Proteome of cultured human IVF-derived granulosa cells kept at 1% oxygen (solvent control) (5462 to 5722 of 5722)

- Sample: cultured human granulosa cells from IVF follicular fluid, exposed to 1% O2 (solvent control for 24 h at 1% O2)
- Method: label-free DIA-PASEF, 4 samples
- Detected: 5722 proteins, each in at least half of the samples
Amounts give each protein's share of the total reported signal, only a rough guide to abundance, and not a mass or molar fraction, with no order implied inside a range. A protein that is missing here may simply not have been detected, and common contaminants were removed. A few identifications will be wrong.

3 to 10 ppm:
- A1BG Alpha-1B-glycoprotein
- AATF Protein AATF
- ABCA1 Phospholipid-transporting ATPase ABCA1
- ABCA3 Phospholipid-transporting ATPase ABCA3
- ACTR8 Actin-related protein 8
- ANAPC2 Anaphase-promoting complex subunit 2
- ANGEL1 Protein angel homolog 1
- ANKIB1 Ankyrin repeat and IBR domain-containing protein 1
- ANKRD27 Ankyrin repeat domain-containing protein 27
- ARHGAP32 Rho GTPase-activating protein 32
- ARL6 ADP-ribosylation factor-like protein 6
- ATF2 Cyclic AMP-dependent transcription factor ATF-2
- ATG2B Autophagy-related protein 2 homolog B
- BACH1 Transcription regulator protein BACH1
- BAIAP2 BAR/IMD domain-containing adapter protein 2
- BAIAP2L1 BAR/IMD domain-containing adapter protein 2-like 1
- BEND5 BEN domain-containing protein 5
- BLTP1 Bridge-like lipid transfer protein family member 1
- BNIP3L BCL2/adenovirus E1B 19 kDa protein-interacting protein 3-like
- BORCS7 BLOC-1-related complex subunit 7
- C2CD5 C2 domain-containing protein 5
- C3orf38 Uncharacterized protein C3orf38
- CACTIN Splicing factor Cactin
- CBX4 E3 SUMO-protein ligase CBX4
- CCDC82 Coiled-coil domain-containing protein 82
- CD163 Scavenger receptor cysteine-rich type 1 protein M130
- CHCHD5 Coiled-coil-helix-coiled-coil-helix domain-containing protein 5
- CHD2 Chromodomain-helicase-DNA-binding protein 2
- CIAO2B Cytosolic iron-sulfur assembly component 2B
- CIZ1 Cip1-interacting zinc finger protein
- CLCN7 H(+)/Cl(-) exchange transporter 7
- CLGN Calmegin
- CLIP2 CAP-Gly domain-containing linker protein 2
- CMPK2 UMP-CMP kinase 2, mitochondrial
- CTSF Cathepsin F
- CYP4V2 Cytochrome P450 4V2
- DCBLD2 Discoidin, CUB and LCCL domain-containing protein 2
- DCP1B mRNA-decapping enzyme 1B
- DDR2 Discoidin domain-containing receptor 2
- DENND5A DENN domain-containing protein 5A
- DHX34 Probable ATP-dependent RNA helicase DHX34
- DHX40 Probable ATP-dependent RNA helicase DHX40
- DKK3 Dickkopf-related protein 3
- DNMT3A DNA (cytosine-5)-methyltransferase 3A
- DYRK1A Dual specificity tyrosine-phosphorylation-regulated kinase 1A
- EEIG2 EEIG family member 2
- EHBP1L1 EH domain-binding protein 1-like protein 1
- ELF1 ETS-related transcription factor Elf-1
- EMC10 ER membrane protein complex subunit 10
- ENOSF1 Mitochondrial enolase superfamily member 1
- EP300 Histone acetyltransferase p300
- EPG5 Ectopic P granules protein 5 homolog
- ERBIN Erbin
- ETNK1 Ethanolamine kinase 1
- EVI2B Protein EVI2B
- FADD FAS-associated death domain protein
- FAM3A Protein FAM3A
- FAS Tumor necrosis factor receptor superfamily member 6
- FAT1 Protocadherin Fat 1
- FBXO30 F-box only protein 30
- FRMD6 FERM domain-containing protein 6
- FSTL3 Follistatin-related protein 3
- FZD6 Frizzled-6
- GAP43 Neuromodulin
- GBP4 Guanylate-binding protein 4
- GDPD3 Lysophospholipase D GDPD3
- GGNBP2 Gametogenetin-binding protein 2
- GMIP GEM-interacting protein
- GPX3 Glutathione peroxidase 3
- GSE1 Genetic suppressor element 1
- GTF2H3 General transcription factor IIH subunit 3
- GYS2 Glycogen [starch] synthase, liver
- HABP4 Intracellular hyaluronan-binding protein 4
- HACE1 E3 ubiquitin-protein ligase HACE1
- HDAC4 Histone deacetylase 4
- HDDC3 Guanosine-3',5'-bis(diphosphate) 3'-pyrophosphohydrolase MESH1
- HID1 Protein HID1
- HK3 Hexokinase-3
- HMCN2 Hemicentin-2
- HPSE Heparanase
- HYCC1 Hyccin
- IFT20 Intraflagellar transport protein 20 homolog
- INPP4A Inositol polyphosphate-4-phosphatase type I A
- ITGA9 Integrin alpha-9
- KAT14 Cysteine-rich protein 2-binding protein
- KATNAL1 Katanin p60 ATPase-containing subunit A-like 1
- KCTD10 BTB/POZ domain-containing adapter for CUL3-mediated RhoA degradation protein 3
- KCTD5 BTB/POZ domain-containing protein KCTD5
- KDM6A Lysine-specific demethylase 6A
- KIF3A Kinesin-like protein KIF3A
- KIF3B Kinesin-like protein KIF3B
- KLHL22 Kelch-like protein 22
- KLHL5 Kelch-like protein 5
- KLK12 Kallikrein-12
- KLK13 Kallikrein-13
- KPNA5 Importin subunit alpha-6
- LIG4 DNA ligase 4
- LRIF1 Ligand-dependent nuclear receptor-interacting factor 1
- LRP11 Low-density lipoprotein receptor-related protein 11
- LSP1 Lymphocyte-specific protein 1
- LTBP3 Latent-transforming growth factor beta-binding protein 3
- LY75 Lymphocyte antigen 75
- LYRM4 LYR motif-containing protein 4
- MADD MAP kinase-activating death domain protein
- MAML2 Mastermind-like protein 2
- MAP3K15 Mitogen-activated protein kinase kinase kinase 15
- MAP4K3 Mitogen-activated protein kinase kinase kinase kinase 3
- MCRS1 Microspherule protein 1
- MCUR1 Mitochondrial calcium uniporter regulator 1
- MDFIC MyoD family inhibitor domain-containing protein
- MECR Enoyl-[acyl-carrier-protein] reductase, mitochondrial
- MED12 Mediator of RNA polymerase II transcription subunit 12
- MED29 Mediator of RNA polymerase II transcription subunit 29
- MED4 Mediator of RNA polymerase II transcription subunit 4
- MED9 Mediator of RNA polymerase II transcription subunit 9
- MFSD6 Major facilitator superfamily domain-containing protein 6
- MIB1 E3 ubiquitin-protein ligase MIB1
- MIB2 E3 ubiquitin-protein ligase MIB2
- MICU2 Calcium uptake protein 2, mitochondrial
- MIGA2 Mitoguardin 2
- MRPS10 Small ribosomal subunit protein uS10m
- MRPS9 Small ribosomal subunit protein uS9m
- MRTFA Myocardin-related transcription factor A
- MSRA Mitochondrial peptide methionine sulfoxide reductase
- MYCBP2 E3 ubiquitin-protein ligase MYCBP2
- MYO10 Unconventional myosin-X
- N4BP1 NEDD4-binding protein 1
- N4BP3 NEDD4-binding protein 3
- NAB1 NGFI-A-binding protein 1
- NANP N-acylneuraminate-9-phosphatase
- NAV1 Neuron navigator 1
- NBEAL1 Neurobeachin-like protein 1
- NCAPG Condensin complex subunit 3
- NCF2 Neutrophil cytosol factor 2
- NFRKB Nuclear factor related to kappa-B-binding protein
- NHLRC3 NHL repeat-containing protein 3
- NPRL3 GATOR1 complex protein NPRL3
- NR2F2 COUP transcription factor 2
- NRBP2 Nuclear receptor-binding protein 2
- NRDE2 Nuclear exosome regulator NRDE2
- NSL1 Kinetochore-associated protein NSL1 homolog
- NUDT15 Nucleotide triphosphate diphosphatase NUDT15
- NVL Nuclear valosin-containing protein-like
- OGFOD3 2-oxoglutarate and iron-dependent oxygenase domain-containing protein 3
- PACSIN3 Protein kinase C and casein kinase substrate in neurons protein 3
- PBX1 Pre-B-cell leukemia transcription factor 1
- PEDS1 Plasmanylethanolamine desaturase 1
- PIGQ Phosphatidylinositol N-acetylglucosaminyltransferase subunit Q
- PIK3CA Phosphatidylinositol 4,5-bisphosphate 3-kinase catalytic subunit alpha isoform
- PIK3R1 Phosphatidylinositol 3-kinase regulatory subunit alpha
- PIK3R2 Phosphatidylinositol 3-kinase regulatory subunit beta
- PISD Phosphatidylserine decarboxylase proenzyme, mitochondrial
- PKIA cAMP-dependent protein kinase inhibitor alpha
- PLCB1 1-phosphatidylinositol 4,5-bisphosphate phosphodiesterase beta-1
- POLR3E DNA-directed RNA polymerase III subunit RPC5
- POLRMT DNA-directed RNA polymerase, mitochondrial
- POP7 Ribonuclease P protein subunit p20
- PPCDC Phosphopantothenoylcysteine decarboxylase
- PPP1R11 E3 ubiquitin-protein ligase PPP1R11
- PPP1R9A Neurabin-1
- PRKD2 Serine/threonine-protein kinase D2
- PRMT3 Protein arginine N-methyltransferase 3
- PROCR Endothelial protein C receptor
- QRSL1 Glutamyl-tRNA(Gln) amidotransferase subunit A, mitochondrial
- R3HCC1 R3H and coiled-coil domain-containing protein 1
- RARS2 Probable arginine--tRNA ligase, mitochondrial
- RBM4B RNA-binding protein 4B
- RECQL5 ATP-dependent DNA helicase Q5
- REPIN1 DNA-binding protein REPIN1
- RIC1 Guanine nucleotide exchange factor subunit RIC1
- RIOK2 Serine/threonine-protein kinase RIO2
- RNF121 E3 ubiquitin ligase RNF121
- RNF169 E3 ubiquitin-protein ligase RNF169
- RPF1 Ribosome production factor 1
- RPP25 Ribonuclease P protein subunit p25
- SAMD4A Protein Smaug homolog 1
- SCAI Protein SCAI
- SDK2 Protein sidekick-2
- SEMA4B Semaphorin-4B
- SETD2 Histone-lysine N-methyltransferase SETD2
- SETDB1 Histone-lysine N-methyltransferase SETDB1
- SLC27A3 Long-chain fatty acid transport protein 3
- SLC4A7 Sodium bicarbonate cotransporter 3
- SLITRK4 SLIT and NTRK-like protein 4
- SMC6 Structural maintenance of chromosomes protein 6
- SMG5 Nonsense-mediated mRNA decay factor SMG5
- SPINT1 Kunitz-type protease inhibitor 1
- STK38L Serine/threonine-protein kinase 38-like
- SYF2 Pre-mRNA-splicing factor SYF2
- TAF9 Transcription initiation factor TFIID subunit 9
- TBPL1 TATA box-binding protein-like 1
- TBXAS1 Thromboxane-A synthase
- TCEAL1 Transcription elongation factor A protein-like 1
- TCP11L2 T-complex protein 11-like protein 2
- TIMM29 Mitochondrial import inner membrane translocase subunit Tim29
- TLK2 Serine/threonine-protein kinase tousled-like 2
- TMCC1 Transmembrane and coiled-coil domains protein 1
- TNFAIP6 Tumor necrosis factor-inducible gene 6 protein
- TPRG1L Tumor protein p63-regulated gene 1-like protein
- TRANK1 TPR and ankyrin repeat-containing protein 1
- TRMU Mitochondrial tRNA-specific 2-thiouridylase 1
- TRPM7 Transient receptor potential cation channel subfamily M member 7
- TRPT1 tRNA 2'-phosphotransferase 1
- TTC22 Tetratricopeptide repeat protein 22
- TTI2 TELO2-interacting protein 2
- USP12 Ubiquitin carboxyl-terminal hydrolase 12
- USP46 Ubiquitin carboxyl-terminal hydrolase 46
- VANGL1 Vang-like protein 1
- VPS54 Vacuolar protein sorting-associated protein 54
- VRK3 Serine/threonine-protein kinase VRK3
- WDFY2 WD repeat and FYVE domain-containing protein 2
- WDR37 WD repeat-containing protein 37
- YJU2 Splicing factor YJU2
- ZBTB7B Zinc finger and BTB domain-containing protein 7B
- ZFAND1 AN1-type zinc finger protein 1
- ZFYVE27 Protrudin
- ZKSCAN1 Zinc finger protein with KRAB and SCAN domains 1
- ZNF169 Zinc finger protein 169
- ZNF451 E3 SUMO-protein ligase ZNF451
- ZNF629 Zinc finger protein 629
- ZNFX1 NFX1-type zinc finger-containing protein 1
- ZNRD2 Protein ZNRD2

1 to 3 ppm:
- ACOT4 Peroxisomal succinyl-coenzyme A thioesterase
- ACTMAP Actin maturation protease
- BBS2 BBSome complex member BBS2
- BMP1 Bone morphogenetic protein 1
- BPI Bactericidal permeability-increasing protein
- CLN3 Battenin
- ENG Endoglin
- EYA4 Protein phosphatase EYA4
- F9 Coagulation factor IX
- GTF2H1 General transcription factor IIH subunit 1
- JAK2 Tyrosine-protein kinase JAK2
- KANK1 KN motif and ankyrin repeat domain-containing protein 1
- KDM5A Lysine-specific demethylase 5A
- KNTC1 Kinetochore-associated protein 1
- LIG1 DNA ligase 1
- LIMS2 LIM and senescent cell antigen-like-containing domain protein 2
- MGLL Monoglyceride lipase
- MTIF3 Translation initiation factor IF-3, mitochondrial
- OXNAD1 Oxidoreductase NAD-binding domain-containing protein 1
- PCGF5 Polycomb group RING finger protein 5
- PHACTR2 Phosphatase and actin regulator 2
- PMS2P11 Putative postmeiotic segregation increased 2-like protein 11
- POLR3D DNA-directed RNA polymerase III subunit RPC4
- PPP1R3D Protein phosphatase 1 regulatory subunit 3D
- RBL2 Retinoblastoma-like protein 2
- RFXAP Regulatory factor X-associated protein
- RILP Rab-interacting lysosomal protein
- RIN3 Ras and Rab interactor 3
- SHARPIN Sharpin
- ST7 Suppressor of tumorigenicity 7 protein
- TASOR2 Protein TASOR 2
- TDRP Testis development-related protein
- TMEM209 Transmembrane protein 209
- TXNDC9 Thioredoxin domain-containing protein 9
- ZC3H12C Probable ribonuclease ZC3H12C
- ZNF143 Zinc finger protein 143
- ZNF462 Zinc finger protein 462

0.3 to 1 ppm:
- ARMCX2 Armadillo repeat-containing X-linked protein 2
- MYO1G Unconventional myosin-Ig